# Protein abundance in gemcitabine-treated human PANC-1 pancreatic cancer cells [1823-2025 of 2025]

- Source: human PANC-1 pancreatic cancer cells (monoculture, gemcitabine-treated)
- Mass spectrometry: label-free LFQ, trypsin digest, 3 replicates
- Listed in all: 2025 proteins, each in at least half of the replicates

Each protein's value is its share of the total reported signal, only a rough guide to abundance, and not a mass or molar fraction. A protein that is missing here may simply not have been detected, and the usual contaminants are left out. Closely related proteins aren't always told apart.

symbol	name	share (ppm)	detected in
HDDC2	5'-deoxynucleotidase HDDC2	63	3/3
CNP	2',3'-cyclic-nucleotide 3'-phosphodiesterase	63	3/3
CTNNBL1	Beta-catenin-like protein 1	63	3/3
KNSTRN	Small kinetochore-associated protein	63	3/3
DPF2	Zinc finger protein ubi-d4	63	3/3
WDR77	Methylosome protein WDR77	63	3/3
MRPS35	Small ribosomal subunit protein mS35	63	3/3
NHERF2	Na(+)/H(+) exchange regulatory cofactor NHE-RF2	63	3/3
MKI67	Proliferation marker protein Ki-67	63	3/3
DNPEP	Aspartyl aminopeptidase	63	2/3
DIS3	Exosome complex exonuclease RRP44	62	3/3
WASL	Actin nucleation-promoting factor WASL	62	3/3
HNRNPH3	Heterogeneous nuclear ribonucleoprotein H3	62	3/3
CHURC1	Protein Churchill	62	2/3
ARL2	ADP-ribosylation factor-like protein 2	61	2/3
MRPL53	Large ribosomal subunit protein mL53	61	3/3
IWS1	Protein IWS1 homolog	61	3/3
AP3M1	AP-3 complex subunit mu-1	61	3/3
CRKL	Crk-like protein	61	3/3
ATP1A1	Sodium/potassium-transporting ATPase subunit alpha-1	61	3/3
MRPL23	Large ribosomal subunit protein uL23m	61	3/3
CBX5	Chromobox protein homolog 5	61	3/3
ATG5	Autophagy protein 5	61	3/3
CSTF3	Cleavage stimulation factor subunit 3	60	3/3
SNRPB2	U2 small nuclear ribonucleoprotein B''	60	2/3
OPTN	Optineurin	60	3/3
SMN1	Survival motor neuron protein	59	3/3
MRPS7	Small ribosomal subunit protein uS7m	59	3/3
TSG101	Tumor susceptibility gene 101 protein	59	3/3
TJP2	Tight junction protein 2	59	3/3
USP8	Ubiquitin carboxyl-terminal hydrolase 8	59	3/3
FKBP15	FK506-binding protein 15	58	3/3
RAB18	Ras-related protein Rab-18	58	3/3
OSBPL9	Oxysterol-binding protein-related protein 9	58	3/3
ABRAXAS2	BRISC complex subunit Abraxas 2	58	3/3
COX5B	Cytochrome c oxidase subunit 5B, mitochondrial	58	3/3
FERMT2	Fermitin family homolog 2	58	3/3
MRPS25	Small ribosomal subunit protein mS25	57	2/3
PLBD2	Putative phospholipase B-like 2	57	3/3
MRPL11	Large ribosomal subunit protein uL11m	57	3/3
CUTC	Copper homeostasis protein cutC homolog	57	2/3
PSME4	Proteasome activator complex subunit 4	57	3/3
RABIF	Guanine nucleotide exchange factor MSS4	57	2/3
TRNT1	CCA tRNA nucleotidyltransferase 1, mitochondrial	57	2/3
SSU72	RNA polymerase II subunit A C-terminal domain phosphatase SSU72	56	3/3
WDR26	WD repeat-containing protein 26	56	3/3
WASHC2A/WASHC2C	WASH complex subunit 2A	56	3/3
MDC1	Mediator of DNA damage checkpoint protein 1	56	3/3
PPP1R10	Serine/threonine-protein phosphatase 1 regulatory subunit 10	56	3/3
RTF2	Replication termination factor 2	56	3/3
POLD3	DNA polymerase delta subunit 3	56	3/3
CMTR1	Cap-specific mRNA (nucleoside-2'-O-)-methyltransferase 1	56	3/3
NCBP1	Nuclear cap-binding protein subunit 1	56	2/3
MACROD1	ADP-ribose glycohydrolase MACROD1	56	2/3
VAMP3	Vesicle-associated membrane protein 3	56	2/3
STK39	STE20/SPS1-related proline-alanine-rich protein kinase	55	2/3
CARS2	Probable cysteine--tRNA ligase, mitochondrial	55	2/3
CD47	Leukocyte surface antigen CD47	55	3/3
PDLIM4	PDZ and LIM domain protein 4	55	2/3
CLIP2	CAP-Gly domain-containing linker protein 2	55	3/3
RABGAP1	Rab GTPase-activating protein 1	55	2/3
MRPL1	Large ribosomal subunit protein uL1m	55	3/3
WDR5	WD repeat-containing protein 5	55	2/3
SH3GLB2	Endophilin-B2	55	3/3
AURKA	Aurora kinase A	55	3/3
COMT	Catechol O-methyltransferase	55	3/3
MRPS27	Small ribosomal subunit protein mS27	55	3/3
MRPL39	Large ribosomal subunit protein mL39	55	3/3
RBM26	RNA-binding protein 26	54	3/3
NDC80	Kinetochore protein NDC80 homolog	54	3/3
WIPF2	WAS/WASL-interacting protein family member 2	54	3/3
PSMB9	Proteasome subunit beta type-9	53	3/3
SUPV3L1	ATP-dependent RNA helicase SUPV3L1, mitochondrial	53	3/3
PRCC	Proline-rich protein PRCC	53	3/3
TXNL4A	Thioredoxin-like protein 4A	53	3/3
CTBP1	C-terminal-binding protein 1	53	3/3
QTRT1	Queuine tRNA-ribosyltransferase catalytic subunit 1	53	3/3
PRCP	Lysosomal Pro-X carboxypeptidase	53	3/3
CEP55	Centrosomal protein of 55 kDa	52	2/3
OCRL	Inositol polyphosphate 5-phosphatase OCRL	52	2/3
UCK2	Uridine-cytidine kinase 2	52	3/3
VWA1	von Willebrand factor A domain-containing protein 1	52	3/3
AFAP1	Actin filament-associated protein 1	52	2/3
EXOC4	Exocyst complex component 4	52	3/3
MRPL52	Large ribosomal subunit protein mL52	50	2/3
ANKFY1	Rabankyrin-5	50	3/3
ACOT9	Acyl-coenzyme A thioesterase 9, mitochondrial	50	3/3
EHBP1L1	EH domain-binding protein 1-like protein 1	50	3/3
PPL	Periplakin	50	3/3
SMCHD1	Structural maintenance of chromosomes flexible hinge domain-containing protein 1	50	3/3
CYB5R3	NADH-cytochrome b5 reductase 3	50	3/3
KYAT3	Kynurenine--oxoglutarate transaminase 3	49	3/3
NUDT9	ADP-ribose pyrophosphatase, mitochondrial	49	3/3
NUBP2	Cytosolic Fe-S cluster assembly factor NUBP2	49	3/3
MRPS2	Small ribosomal subunit protein uS2m	49	2/3
STK24	Serine/threonine-protein kinase 24	49	3/3
BPGM	Bisphosphoglycerate mutase	49	3/3
COMMD6	COMM domain-containing protein 6	49	3/3
ARHGAP35	Rho GTPase-activating protein 35	49	3/3
BCAS2	Pre-mRNA-splicing factor SPF27	49	2/3
PSIP1	PC4 and SFRS1-interacting protein	49	2/3
SYNJ2	Synaptojanin-2	49	3/3
MORF4L2	Mortality factor 4-like protein 2	48	2/3
CYB5R2	NADH-cytochrome b5 reductase 2	48	2/3
LRRC20	Leucine-rich repeat-containing protein 20	48	3/3
PSMG1	Proteasome assembly chaperone 1	48	3/3
PPM1B	Protein phosphatase 1B	48	2/3
MRPS12	Small ribosomal subunit protein uS12m	48	2/3
MRPL27	Large ribosomal subunit protein bL27m	48	2/3
AAMP	Angio-associated migratory cell protein	47	3/3
RBM10	RNA-binding protein 10	47	3/3
RBM17	Splicing factor 45	47	3/3
MAPRE2	Microtubule-associated protein RP/EB family member 2	47	2/3
NCK1	SH2/SH3 adapter protein NCK1	47	3/3
CRYZL1	Quinone oxidoreductase-like protein 1	46	2/3
NECAP2	Adaptin ear-binding coat-associated protein 2	46	2/3
MVB12A	Multivesicular body subunit 12A	46	2/3
DHX29	ATP-dependent RNA helicase DHX29	46	3/3
SMARCD2/SMARCD3	SWI/SNF-related matrix-associated actin-dependent regulator of chromatin subfamily D member 2	45	3/3
ARAF	Serine/threonine-protein kinase A-Raf	45	2/3
PPP1R9B	Neurabin-2	45	2/3
COMMD3	COMM domain-containing protein 3	44	3/3
COLGALT1	Procollagen galactosyltransferase 1	44	2/3
PLPBP	Pyridoxal phosphate homeostasis protein	44	3/3
MRPS28	Small ribosomal subunit protein bS1m	44	2/3
TYMP	Thymidine phosphorylase	44	2/3
RCOR1	REST corepressor 1	44	2/3
MCMBP	Mini-chromosome maintenance complex-binding protein	44	2/3
CPOX	Oxygen-dependent coproporphyrinogen-III oxidase, mitochondrial	44	2/3
TMA16	Translation machinery-associated protein 16	43	3/3
LMCD1	LIM and cysteine-rich domains protein 1	43	3/3
MCCC1	Methylcrotonoyl-CoA carboxylase subunit alpha, mitochondrial	43	2/3
MMS19	MMS19 nucleotide excision repair protein homolog	42	3/3
ZWILCH	Protein zwilch homolog	42	2/3
TRUB1	Pseudouridylate synthase TRUB1	42	2/3
NFKB2	Nuclear factor NF-kappa-B p100 subunit	42	3/3
THOC7	THO complex subunit 7	42	2/3
ARHGAP4	Rho GTPase-activating protein 4	41	2/3
RIGI	Antiviral innate immune response receptor RIG-I	41	3/3
SCAMP1	Secretory carrier-associated membrane protein 1	41	2/3
KIF2C	Kinesin-like protein KIF2C	41	3/3
RPL3L	Ribosomal protein uL3-like	41	2/3
GNL1	Guanine nucleotide-binding protein-like 1	41	3/3
PEG10	Retrotransposon-derived protein PEG10	41	2/3
RALA	Ras-related protein Ral-A	41	2/3
LAMC1	Laminin subunit gamma-1	40	2/3
DERPC	Decreased expression in renal and prostate cancer protein	40	3/3
ATP2A2/ATP2A3/ATP2A1	Sarcoplasmic/endoplasmic reticulum calcium ATPase 2	40	3/3
WRNIP1	ATPase WRNIP1	40	2/3
GALNT2	Polypeptide N-acetylgalactosaminyltransferase 2	40	3/3
HPF1	Histone PARylation factor 1	40	2/3
USP47	Ubiquitin carboxyl-terminal hydrolase 47	40	3/3
MMUT	Methylmalonyl-CoA mutase, mitochondrial	40	2/3
HARS2	Histidine--tRNA ligase, mitochondrial	39	2/3
NBN	Nibrin	38	3/3
RRAS2/RRAS	Ras-related protein R-Ras2	38	2/3
CASP7	Caspase-7	37	2/3
IKBKG	NF-kappa-B essential modulator	37	3/3
THUMPD3	tRNA (guanine(6)-N(2))-methyltransferase THUMP3	36	3/3
GLRX	Glutaredoxin-1	36	2/3
ANAPC7	Anaphase-promoting complex subunit 7	36	2/3
EXOC2	Exocyst complex component 2	36	3/3
PLOD3	Multifunctional procollagen lysine hydroxylase and glycosyltransferase LH3	36	3/3
GNG12	Guanine nucleotide-binding protein G(I)/G(S)/G(O) subunit gamma-12	35	2/3
MRPL13	Large ribosomal subunit protein uL13m	35	3/3
BUD23	18S rRNA (guanine-N(7))-methyltransferase	35	2/3
SRRM2	Serine/arginine repetitive matrix protein 2	35	2/3
SLC3A2	Amino acid transporter heavy chain SLC3A2	34	2/3
DLGAP5	Disks large-associated protein 5	34	3/3
EIF2B1	Translation initiation factor eIF2B subunit alpha	34	2/3
RSL1D1	Ribosomal L1 domain-containing protein 1	34	3/3
PPIL3	Peptidyl-prolyl cis-trans isomerase-like 3	34	2/3
CARM1	Histone-arginine methyltransferase CARM1	34	2/3
EGFR	Epidermal growth factor receptor	33	2/3
NEK7	Serine/threonine-protein kinase Nek7	33	2/3
MRPS6	Small ribosomal subunit protein bS6m	33	2/3
NAA25	N-alpha-acetyltransferase 25, NatB auxiliary subunit	33	3/3
CCDC88A	Girdin	33	2/3
DDI2/DDI1	Protein DDI1 homolog 2	33	2/3
SPAG5	Sperm-associated antigen 5	32	2/3
RTCA	RNA 3'-terminal phosphate cyclase	31	2/3
GRIPAP1	GRIP1-associated protein 1	31	2/3
ARFGEF2/ARFGEF1	Brefeldin A-inhibited guanine nucleotide-exchange protein 2	30	3/3
PPFIA1	Liprin-alpha-1	30	2/3
AKAP13	A-kinase anchor protein 13	29	2/3
DTD1	D-aminoacyl-tRNA deacylase 1	29	2/3
KIFBP	KIF-binding protein	28	2/3
VPS28	Vacuolar protein sorting-associated protein 28 homolog	28	2/3
PPWD1	Peptidylprolyl isomerase domain and WD repeat-containing protein 1	28	2/3
DST	Dystonin	26	2/3
MAD1L1	Mitotic spindle assembly checkpoint protein MAD1	25	2/3
WDR12	Ribosome biogenesis protein WDR12	23	2/3
ARFGAP3	ADP-ribosylation factor GTPase-activating protein 3	22	2/3
QRICH1	Transcriptional regulator QRICH1	22	2/3
LHPP	Phospholysine phosphohistidine inorganic pyrophosphate phosphatase	21	2/3
ITSN2	Intersectin-2	20	2/3
SNX4	Sorting nexin-4	19	2/3
MINPP1	Multiple inositol polyphosphate phosphatase 1	19	2/3
CNN1	Calponin-1	17	3/3
HELLS	Lymphoid-specific helicase	17	2/3
PALM2AKAP2	PALM2-AKAP2 fusion protein	14	2/3
LMO7	LIM domain only protein 7	10	3/3
MAP1A	Microtubule-associated protein 1A	10	2/3